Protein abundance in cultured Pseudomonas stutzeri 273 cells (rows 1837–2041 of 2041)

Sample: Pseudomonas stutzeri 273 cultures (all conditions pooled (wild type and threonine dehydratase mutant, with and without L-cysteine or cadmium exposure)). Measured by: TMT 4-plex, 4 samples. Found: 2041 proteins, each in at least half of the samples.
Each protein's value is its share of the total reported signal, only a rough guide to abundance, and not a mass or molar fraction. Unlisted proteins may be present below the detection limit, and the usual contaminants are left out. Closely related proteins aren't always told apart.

| rank | gene | protein | organism | share (ppm) | seen in |
| --- | --- | --- | --- | --- | --- |
| 1837 | PS273GM_16105 | HAD family hydrolase | Stutzerimonas stutzeri | 59 | 4/4 |
| 1838 | PS273GM_05985 | Hybrid sensor histidine kinase/response regulator | Stutzerimonas stutzeri | 58 | 4/4 |
| 1839 | lptC | Lipopolysaccharide export system protein LptC | Stutzerimonas stutzeri | 58 | 4/4 |
| 1840 | PS273GM_17880 | PNPLA domain-containing protein | Stutzerimonas stutzeri | 58 | 4/4 |
| 1841 | queA | S-adenosylmethionine:tRNA ribosyltransferase-isomerase | Stutzerimonas stutzeri | 57 | 4/4 |
| 1842 | CH92_15060 | Uncharacterized protein | Stutzerimonas stutzeri | 57 | 4/4 |
| 1843 | PS273GM_01685 | CHAD domain-containing protein | Stutzerimonas stutzeri | 57 | 4/4 |
| 1844 | PS273GM_01230 | HTH-type transcriptional regulator IscR | Stutzerimonas stutzeri | 56 | 4/4 |
| 1845 | BSR09_05170 | Endoglucanase | Pseudomonas stutzeri | 56 | 4/4 |
| 1846 | PS273GM_23030 | Histidine kinase | Stutzerimonas stutzeri | 56 | 4/4 |
| 1847 | mutL | DNA mismatch repair protein MutL | Stutzerimonas stutzeri | 56 | 4/4 |
| 1848 | proC | Pyrroline-5-carboxylate reductase | Stutzerimonas stutzeri | 56 | 4/4 |
| 1849 | PS273GM_06365 | dTDP-4-dehydrorhamnose 3,5-epimerase | Stutzerimonas stutzeri | 56 | 4/4 |
| 1850 | rlmG | Ribosomal RNA large subunit methyltransferase G | Stutzerimonas stutzeri | 56 | 4/4 |
| 1851 | PS273GM_21475 | Phosphoadenosine phosphosulfate reductase | Stutzerimonas stutzeri | 55 | 4/4 |
| 1852 | PS273GM_20670 | Glyoxalase | Stutzerimonas stutzeri | 55 | 4/4 |
| 1853 | PS273GM_15520 | OmpA-like domain-containing protein | Stutzerimonas stutzeri | 55 | 4/4 |
| 1854 | prmB | 50S ribosomal protein L3 glutamine methyltransferase | Stutzerimonas stutzeri | 55 | 4/4 |
| 1855 | aceE | Pyruvate dehydrogenase E1 component | Stutzerimonas stutzeri | 55 | 3/4 |
| 1856 | CAQ69_03285 | Acyl-CoA dehydrogenase | Stutzerimonas stutzeri | 55 | 4/4 |
| 1857 | aroE | Shikimate dehydrogenase (NADP(+)) | Stutzerimonas stutzeri | 54 | 4/4 |
| 1858 | PS273GM_05545 | C4-dicarboxylate ABC transporter | Stutzerimonas stutzeri | 54 | 4/4 |
| 1859 | PS273GM_05955 | Sodium:alanine symporter | Stutzerimonas stutzeri | 54 | 4/4 |
| 1860 | BSR09_13460 | YNCE-like beta-propeller domain-containing protein | Stutzerimonas stutzeri | 54 | 4/4 |
| 1861 | PS273GM_06785 | Efflux transporter periplasmic adaptor subunit | Stutzerimonas stutzeri | 54 | 4/4 |
| 1862 | mgsA | Methylglyoxal synthase | Stutzerimonas stutzeri | 54 | 4/4 |
| 1863 | infC | Translation initiation factor IF-3 | Stutzerimonas stutzeri | 53 | 4/4 |
| 1864 | PS273GM_05710 | Cell division protein ZapA | Stutzerimonas stutzeri | 53 | 4/4 |
| 1865 | PS273GM_08745 | Aspartate kinase | Stutzerimonas stutzeri | 53 | 4/4 |
| 1866 | PS273GM_11545 | Aldehyde oxidase | Stutzerimonas stutzeri | 53 | 4/4 |
| 1867 | PS273GM_22645 | Efflux transporter periplasmic adaptor subunit | Stutzerimonas stutzeri | 52 | 4/4 |
| 1868 | PS273GM_05960 | L-asparaginase 1 | Stutzerimonas stutzeri | 52 | 4/4 |
| 1869 | PS273GM_12375 | ORF247 protein | Stutzerimonas stutzeri | 52 | 4/4 |
| 1870 | PS273GM_18930 | Microcin ABC transporter ATP-binding protein | Stutzerimonas stutzeri | 52 | 4/4 |
| 1871 | faoA | Fatty acid oxidation complex subunit alpha | Stutzerimonas stutzeri | 52 | 4/4 |
| 1872 | UF78_11470 | Aminoglycoside phosphotransferase | Stutzerimonas stutzeri | 51 | 4/4 |
| 1873 | pqqD | Coenzyme PQQ synthesis protein D | Stutzerimonas stutzeri | 51 | 4/4 |
| 1874 | CH92_15645 | Uncharacterized protein | Stutzerimonas stutzeri | 50 | 4/4 |
| 1875 | PS273GM_02705 | Nif3-like dinuclear metal center hexameric protein | Stutzerimonas stutzeri | 50 | 4/4 |
| 1876 | PS273GM_04765 | Water stress/hypersensitive response domain-containing protein | Stutzerimonas stutzeri | 49 | 4/4 |
| 1877 | PS273GM_21190 | DNA-binding protein | Stutzerimonas stutzeri | 49 | 4/4 |
| 1878 | PS273GM_10190 | Uncharacterized protein | Stutzerimonas stutzeri | 49 | 4/4 |
| 1879 | PS273GM_14355 | Sodium/proline symporter | Stutzerimonas stutzeri | 49 | 4/4 |
| 1880 | PS273GM_03645 | Sensor histidine kinase | Stutzerimonas stutzeri | 48 | 4/4 |
| 1881 | PS273GM_08005 | Glycosyl transferase | Stutzerimonas stutzeri | 47 | 4/4 |
| 1882 | PS273GM_11570 | Ferredoxin--NADP(+) reductase | Stutzerimonas stutzeri | 47 | 4/4 |
| 1883 | PS273GM_05635 | Diguanylate cyclase | Stutzerimonas stutzeri | 47 | 4/4 |
| 1884 | mltF | Membrane-bound lytic murein transglycosylase F | Stutzerimonas stutzeri | 47 | 4/4 |
| 1885 | PS273GM_04435 | Toluene tolerance protein | Stutzerimonas stutzeri | 46 | 4/4 |
| 1886 | A3710_21650 | Cytochrome C biogenesis protein | Stutzerimonas stutzeri | 46 | 4/4 |
| 1887 | CAQ69_23660 | Copper resistance protein B | Stutzerimonas stutzeri | 46 | 4/4 |
| 1888 | CH92_21655 | Chemotaxis protein CheY | Stutzerimonas stutzeri | 46 | 4/4 |
| 1889 | PS273GM_14335 | Peptidase inhibitor I42 | Stutzerimonas stutzeri | 46 | 4/4 |
| 1890 | coaE | Dephospho-CoA kinase | Stutzerimonas stutzeri | 46 | 4/4 |
| 1891 | PS273GM_01295 | LPS export ABC transporter permease LptG | Stutzerimonas stutzeri | 45 | 4/4 |
| 1892 | pth | Peptidyl-tRNA hydrolase | Stutzerimonas stutzeri | 45 | 4/4 |
| 1893 | PS273GM_01180 | Type IV pilus biogenesis/stability protein PilW | Stutzerimonas stutzeri | 45 | 2/4 |
| 1894 | PS273GM_22255 | Flagellar hook-associated protein 3 | Stutzerimonas stutzeri | 45 | 4/4 |
| 1895 | pncB | Nicotinate phosphoribosyltransferase | Stutzerimonas stutzeri | 45 | 4/4 |
| 1896 | cobD | Cobalamin biosynthesis protein CobD | Stutzerimonas stutzeri | 45 | 4/4 |
| 1897 | PS273GM_22330 | Flagellar biosynthesis protein FlgN | Stutzerimonas stutzeri | 44 | 4/4 |
| 1898 | PS273GM_04415 | Aldo/keto reductase | Stutzerimonas stutzeri | 44 | 4/4 |
| 1899 | PS273GM_03720 | Aspartyl protease | Stutzerimonas stutzeri | 44 | 4/4 |
| 1900 | PS273GM_00325 | RNA helicase | Stutzerimonas stutzeri | 44 | 4/4 |
| 1901 | cca | Multifunctional CCA protein | Stutzerimonas stutzeri | 44 | 4/4 |
| 1902 | PS273GM_01680 | Diguanylate cyclase | Stutzerimonas stutzeri | 43 | 4/4 |
| 1903 | PS273GM_09330 | Short-chain dehydrogenase | Stutzerimonas stutzeri | 43 | 4/4 |
| 1904 | CH92_21570 | Malonate decarboxylase subunit alpha | Stutzerimonas stutzeri | 43 | 4/4 |
| 1905 | PS273GM_13560 | Sorbosone dehydrogenase | Stutzerimonas stutzeri | 43 | 4/4 |
| 1906 | PS273GM_09520 | Glycolate oxidase subunit GlcE | Stutzerimonas stutzeri | 42 | 4/4 |
| 1907 | PS273GM_11785 | Transcriptional regulator | Stutzerimonas stutzeri | 42 | 4/4 |
| 1908 | PS273GM_04665 | UPF0061 protein PS273GM_04665 | Stutzerimonas stutzeri | 42 | 4/4 |
| 1909 | PS273GM_17665 | Chromosome partitioning protein ParA | Stutzerimonas stutzeri | 42 | 4/4 |
| 1910 | trmB | tRNA (guanine-N(7)-)-methyltransferase | Stutzerimonas stutzeri | 42 | 3/4 |
| 1911 | PS273GM_19895 | Histidine kinase | Stutzerimonas stutzeri | 42 | 4/4 |
| 1912 | PS273GM_16150 | 3-oxoacyl-[acyl-carrier-protein] synthase 2 | Stutzerimonas stutzeri | 42 | 4/4 |
| 1913 | PS273GM_08295 | Type II secretion system protein GspF | Stutzerimonas stutzeri | 41 | 2/4 |
| 1914 | PS273GM_05065 | Ribosomal RNA small subunit methyltransferase E | Stutzerimonas stutzeri | 40 | 4/4 |
| 1915 | PS273GM_06820 | Circularly permuted type 2 ATP-grasp protein | Stutzerimonas stutzeri | 40 | 4/4 |
| 1916 | PS273GM_05895 | Putative glucose-6-phosphate 1-epimerase | Stutzerimonas stutzeri | 40 | 4/4 |
| 1917 | PS273GM_05320 | TetR family transcriptional regulator | Stutzerimonas stutzeri | 40 | 4/4 |
| 1918 | PS273GM_22240 | Transcriptional regulator | Stutzerimonas stutzeri | 39 | 4/4 |
| 1919 | PS273GM_16060 | Biopolymer transporter ExbD | Stutzerimonas stutzeri | 39 | 4/4 |
| 1920 | PS273GM_15635 | Zinc metalloprotease | Stutzerimonas stutzeri | 39 | 4/4 |
| 1921 | speD | S-adenosylmethionine decarboxylase proenzyme | Stutzerimonas stutzeri | 39 | 4/4 |
| 1922 | CH92_02130 | XRE family transcriptional regulator | Stutzerimonas stutzeri | 38 | 4/4 |
| 1923 | PS273GM_23215 | Uncharacterized protein | Stutzerimonas stutzeri | 38 | 4/4 |
| 1924 | PS273GM_13950 | ATP-binding protein | Stutzerimonas stutzeri | 37 | 2/4 |
| 1925 | PS273GM_17745 | Phosphotyrosine protein phosphatase | Stutzerimonas stutzeri | 37 | 4/4 |
| 1926 | PS273GM_22495 | Bifunctional adenosylcobalamin biosynthesis protein | Stutzerimonas stutzeri | 37 | 4/4 |
| 1927 | PS273GM_03855 | Short-chain dehydrogenase | Stutzerimonas stutzeri | 37 | 4/4 |
| 1928 | PS273GM_02710 | 2-alkenal reductase | Stutzerimonas stutzeri | 37 | 4/4 |
| 1929 | PS273GM_11860 | Cytochrome C | Stutzerimonas stutzeri | 37 | 4/4 |
| 1930 | tpm | Thiopurine S-methyltransferase | Stutzerimonas stutzeri | 37 | 4/4 |
| 1931 | PS273GM_09645 | Flagellar motor protein MotB | Stutzerimonas stutzeri | 36 | 4/4 |
| 1932 | PS273GM_06330 | ABC-type transport auxiliary lipoprotein component domain-containing protein | Stutzerimonas stutzeri | 35 | 3/4 |
| 1933 | PS273GM_05195 | Methionine biosynthesis protein MetW | Stutzerimonas stutzeri | 35 | 4/4 |
| 1934 | PS273GM_23075 | Cold shock domain protein CspD | Stutzerimonas stutzeri | 34 | 4/4 |
| 1935 | PS273GM_11330 | DUF4345 domain-containing protein | Stutzerimonas stutzeri | 34 | 4/4 |
| 1936 | PS273GM_18935 | ABC transporter permease | Stutzerimonas stutzeri | 34 | 4/4 |
| 1937 | PS273GM_09560 | Helicase | Stutzerimonas stutzeri | 34 | 4/4 |
| 1938 | ppnK | NAD kinase | Stutzerimonas stutzeri | 34 | 4/4 |
| 1939 | PS273GM_16840 | Uncharacterized protein | Stutzerimonas stutzeri | 34 | 4/4 |
| 1940 | PS273GM_00260 | Ligand-gated channel | Stutzerimonas stutzeri | 34 | 4/4 |
| 1941 | PS273GM_00745 | Short-chain dehydrogenase | Stutzerimonas stutzeri | 34 | 4/4 |
| 1942 | PS273GM_11705 | Diguanylate cyclase | Stutzerimonas stutzeri | 33 | 4/4 |
| 1943 | PS273GM_16230 | SAM-dependent methyltransferase | Stutzerimonas stutzeri | 33 | 4/4 |
| 1944 | PS273GM_01710 | Uncharacterized protein | Stutzerimonas stutzeri | 33 | 4/4 |
| 1945 | clpS | ATP-dependent Clp protease adapter protein ClpS | Stutzerimonas stutzeri | 33 | 4/4 |
| 1946 | PS273GM_17710 | GDP-mannose 4,6 dehydratase | Stutzerimonas stutzeri | 32 | 4/4 |
| 1947 | PS273GM_17505 | DUF485 domain-containing protein | Stutzerimonas stutzeri | 32 | 4/4 |
| 1948 | PS273GM_16660 | Thiol reductase thioredoxin | Stutzerimonas stutzeri | 32 | 4/4 |
| 1949 | rnhA | Ribonuclease H | Stutzerimonas stutzeri | 32 | 4/4 |
| 1950 | CH92_06280 | ATP-dependent DNA helicase DinG | Stutzerimonas stutzeri | 32 | 4/4 |
| 1951 | trmA | tRNA/tmRNA (uracil-C(5))-methyltransferase | Stutzerimonas stutzeri | 32 | 3/4 |
| 1952 | PS273GM_18055 | DNA-binding response regulator | Stutzerimonas stutzeri | 32 | 4/4 |
| 1953 | PS273GM_03930 | Ethanolamine utilization protein EutJ | Stutzerimonas stutzeri | 32 | 2/4 |
| 1954 | PS273GM_09800 | FAD-dependent oxidoreductase | Stutzerimonas stutzeri | 31 | 4/4 |
| 1955 | lgt | Prolipoprotein diacylglyceryl transferase | Stutzerimonas stutzeri | 31 | 4/4 |
| 1956 | PS273GM_11280 | Biopolymer transporter ExbD | Stutzerimonas stutzeri | 31 | 4/4 |
| 1957 | PS273GM_20135 | FAD-dependent oxidoreductase | Stutzerimonas stutzeri | 31 | 4/4 |
| 1958 | PS273GM_05940 | Aspartate ammonia-lyase | Stutzerimonas stutzeri | 30 | 4/4 |
| 1959 | PS273GM_01875 | Chemotaxis protein | Stutzerimonas stutzeri | 30 | 3/4 |
| 1960 | PS273GM_02965 | Phosphoenolpyruvate--protein phosphotransferase | Stutzerimonas stutzeri | 30 | 4/4 |
| 1961 | bioC | Malonyl-[acyl-carrier protein] O-methyltransferase | Stutzerimonas stutzeri | 30 | 4/4 |
| 1962 | purN | Phosphoribosylglycinamide formyltransferase | Stutzerimonas stutzeri | 30 | 4/4 |
| 1963 | PS273GM_22970 | Anti-anti-sigma factor | Stutzerimonas stutzeri | 29 | 4/4 |
| 1964 | dnaQ | DNA polymerase III subunit epsilon | Stutzerimonas stutzeri | 29 | 4/4 |
| 1965 | metN | Methionine import ATP-binding protein MetN | Stutzerimonas stutzeri | 29 | 2/4 |
| 1966 | PS273GM_15870 | TetR family transcriptional regulator | Stutzerimonas stutzeri | 28 | 3/4 |
| 1967 | PS273GM_15515 | Class I SAM-dependent methyltransferase | Stutzerimonas stutzeri | 28 | 4/4 |
| 1968 | PS273GM_04450 | Glycosyl transferase | Stutzerimonas stutzeri | 28 | 4/4 |
| 1969 | PS273GM_18865 | NAD(P)-dependent oxidoreductase | Stutzerimonas stutzeri | 28 | 3/4 |
| 1970 | PS273GM_16325 | UPF0761 membrane protein PS273GM_16325 | Stutzerimonas stutzeri | 28 | 4/4 |
| 1971 | PSTAB_0843 | ATPase | Stutzerimonas stutzeri | 27 | 3/4 |
| 1972 | CH92_18695 | Magnesium transporter | Stutzerimonas stutzeri | 27 | 4/4 |
| 1973 | PS273GM_09730 | Uncharacterized protein | Stutzerimonas stutzeri | 27 | 3/4 |
| 1974 | PS273GM_07135 | C4-dicarboxylate ABC transporter | Stutzerimonas stutzeri | 27 | 4/4 |
| 1975 | PS273GM_10745 | 2-amino-4-hydroxy-6-hydroxymethyldihydropteridine diphosphokinase | Stutzerimonas stutzeri | 27 | 3/4 |
| 1976 | PS273GM_19300 | Uncharacterized protein | Stutzerimonas stutzeri | 27 | 4/4 |
| 1977 | PS273GM_17275 | Oxidoreductase | Stutzerimonas stutzeri | 27 | 3/4 |
| 1978 | PS273GM_09480 | Phosphate regulon sensor histidine kinase PhoR | Stutzerimonas stutzeri | 27 | 4/4 |
| 1979 | CH92_09310 | Stress-induced acidophilic repeat motif-containing protein | Stutzerimonas stutzeri | 26 | 2/4 |
| 1980 | PS273GM_21660 | 5-oxo-L-prolinase | Stutzerimonas stutzeri | 26 | 4/4 |
| 1981 | PS273GM_02970 | DNA-binding transcriptional regulator FruR | Stutzerimonas stutzeri | 26 | 4/4 |
| 1982 | ubiC | Probable chorismate pyruvate-lyase | Stutzerimonas stutzeri | 26 | 4/4 |
| 1983 | PS273GM_11615 | AraC family transcriptional regulator | Stutzerimonas stutzeri | 25 | 4/4 |
| 1984 | PS273GM_17600 | UPF0176 protein PS273GM_17600 | Stutzerimonas stutzeri | 25 | 4/4 |
| 1985 | PS273GM_19350 | C4-dicarboxylate ABC transporter | Stutzerimonas stutzeri | 24 | 4/4 |
| 1986 | PS273GM_04700 | Nucleotide pyrophosphatase | Stutzerimonas stutzeri | 24 | 4/4 |
| 1987 | PS273GM_07320 | Two-component sensor histidine kinase | Stutzerimonas stutzeri | 24 | 4/4 |
| 1988 | PS273GM_11645 | Hydrocarbon binding protein | Stutzerimonas stutzeri | 23 | 4/4 |
| 1989 | PS273GM_02555 | Cell division protein | Stutzerimonas stutzeri | 23 | 4/4 |
| 1990 | PS273GM_10315 | DUF484 domain-containing protein | Stutzerimonas stutzeri | 23 | 4/4 |
| 1991 | CH92_19075 | Lipopolysaccharide core heptose(I) kinase | Stutzerimonas stutzeri | 23 | 4/4 |
| 1992 | soxR | Cd(II)/Pb(II)-responsive transcriptional regulator | Stutzerimonas stutzeri | 22 | 4/4 |
| 1993 | mnmC | tRNA 5-methylaminomethyl-2-thiouridine biosynthesis bifunctional protein MnmC | Stutzerimonas stutzeri | 22 | 4/4 |
| 1994 | rep | ATP-dependent DNA helicase Rep | Stutzerimonas stutzeri | 22 | 4/4 |
| 1995 | PS273GM_13850 | Cardiolipin synthase B | Stutzerimonas stutzeri | 21 | 4/4 |
| 1996 | PS273GM_09485 | Phosphate regulon transcriptional regulatory protein PhoB | Stutzerimonas stutzeri | 20 | 4/4 |
| 1997 | PS273GM_13905 | AAA family ATPase | Stutzerimonas stutzeri | 20 | 2/4 |
| 1998 | PS273GM_18070 | Sugar ABC transporter permease | Stutzerimonas stutzeri | 20 | 4/4 |
| 1999 | PS273GM_17960 | tRNA-specific adenosine deaminase | Stutzerimonas stutzeri | 20 | 4/4 |
| 2000 | PS273GM_07955 | Uncharacterized protein | Stutzerimonas stutzeri | 20 | 4/4 |
| 2001 | PS273GM_20690 | Na+/H+ antiporter | Stutzerimonas stutzeri | 19 | 3/4 |
| 2002 | PS273GM_04460 | Glycosyl transferase | Stutzerimonas stutzeri | 19 | 4/4 |
| 2003 | PS273GM_06790 | Cation transporter | Stutzerimonas stutzeri | 19 | 4/4 |
| 2004 | xerD | Tyrosine recombinase XerD | Stutzerimonas stutzeri | 19 | 4/4 |
| 2005 | PS273GM_03385 | MYND finger | Stutzerimonas stutzeri | 19 | 4/4 |
| 2006 | aroQ | 3-dehydroquinate dehydratase | Stutzerimonas stutzeri | 19 | 4/4 |
| 2007 | PS273GM_17060 | Formyl-CoA transferase | Stutzerimonas stutzeri | 18 | 4/4 |
| 2008 | PS273GM_08400 | Carboxymethylenebutenolidase | Stutzerimonas stutzeri | 18 | 4/4 |
| 2009 | PS273GM_03405 | Diguanylate cyclase response regulator | Stutzerimonas stutzeri | 18 | 4/4 |
| 2010 | PS273GM_06710 | Uncharacterized protein | Stutzerimonas stutzeri | 17 | 4/4 |
| 2011 | PS273GM_11505 | Cytochrome c domain-containing protein | Stutzerimonas stutzeri | 16 | 4/4 |
| 2012 | PS273GM_03520 | tRNA (N6-adenosine(37)-N6)-threonylcarbamoyltransferase complex ATPase TsaE | Stutzerimonas stutzeri | 16 | 4/4 |
| 2013 | PS273GM_08830 | Thioesterase | Stutzerimonas stutzeri | 16 | 4/4 |
| 2014 | PS273GM_00520 | Long-chain fatty acid--CoA ligase | Stutzerimonas stutzeri | 16 | 4/4 |
| 2015 | nrdR | Transcriptional repressor NrdR | Stutzerimonas stutzeri | 15 | 4/4 |
| 2016 | PS273GM_01765 | High-affinity branched-chain amino acid ABC transporter ATP-binding protein LivG | Stutzerimonas stutzeri | 15 | 3/4 |
| 2017 | ku | Non-homologous end joining protein Ku | Stutzerimonas stutzeri | 15 | 4/4 |
| 2018 | PS273GM_22665 | TIGR01244 family protein | Stutzerimonas stutzeri | 15 | 4/4 |
| 2019 | xseA | Exodeoxyribonuclease 7 large subunit | Stutzerimonas stutzeri | 14 | 4/4 |
| 2020 | UIB01_22775 | FAD-linked oxidase | Stutzerimonas stutzeri | 14 | 2/4 |
| 2021 | PS273GM_04320 | Histidine kinase | Stutzerimonas stutzeri | 13 | 2/4 |
| 2022 | CH92_19355 | Spermidine/putrescine ABC transporter ATP-binding protein | Stutzerimonas stutzeri | 13 | 4/4 |
| 2023 | gatC | Aspartyl/glutamyl-tRNA(Asn/Gln) amidotransferase subunit C | Stutzerimonas stutzeri | 12 | 4/4 |
| 2024 | PS273GM_04080 | Hydroxymethylpyrimidine/phosphomethylpyrimidine kinase | Stutzerimonas stutzeri | 12 | 4/4 |
| 2025 | PS273GM_22205 | LysR family transcriptional regulator | Stutzerimonas stutzeri | 12 | 4/4 |
| 2026 | PS273GM_13740 | Histidine kinase | Stutzerimonas stutzeri | 12 | 4/4 |
| 2027 | UIB01_04055 | Cytochrome c domain-containing protein | Stutzerimonas stutzeri | 11 | 4/4 |
| 2028 | astE | Succinylglutamate desuccinylase | Stutzerimonas stutzeri | 11 | 4/4 |
| 2029 | PS273GM_05185 | GTPase | Stutzerimonas stutzeri | 9.9 | 4/4 |
| 2030 | PS273GM_18130 | Phosphoglycolate phosphatase | Stutzerimonas stutzeri | 9.2 | 4/4 |
| 2031 | PS273GM_00610 | YaeQ family protein | Stutzerimonas stutzeri | 8.9 | 2/4 |
| 2032 | PS273GM_04150 | DNA polymerase III subunit delta | Stutzerimonas stutzeri | 7.7 | 4/4 |
| 2033 | PS273GM_19190 | tRNA hydroxylase | Stutzerimonas stutzeri | 7.7 | 3/4 |
| 2034 | acpP | Acyl carrier protein | Stutzerimonas stutzeri | 7.5 | 4/4 |
| 2035 | PS273GM_19570 | VOC domain-containing protein | Stutzerimonas stutzeri | 6.8 | 4/4 |
| 2036 | BSR09_07345 | ATP-dependent RNA helicase DbpA | Stutzerimonas stutzeri | 6.5 | 4/4 |
| 2037 | PS273GM_02040 | 8-oxo-dGTP diphosphatase | Stutzerimonas stutzeri | 6.4 | 4/4 |
| 2038 | PS273GM_16000 | FAD:protein FMN transferase | Stutzerimonas stutzeri | 5 | 4/4 |
| 2039 | PS273GM_02065 | YebG family protein | Stutzerimonas stutzeri | 4.5 | 2/4 |
| 2040 | PS273GM_04385 | Transposase | Stutzerimonas stutzeri | 3.4 | 4/4 |
| 2041 | UF78_16605 | ATP--cobalamin adenosyltransferase | Stutzerimonas stutzeri | 2.7 | 4/4 |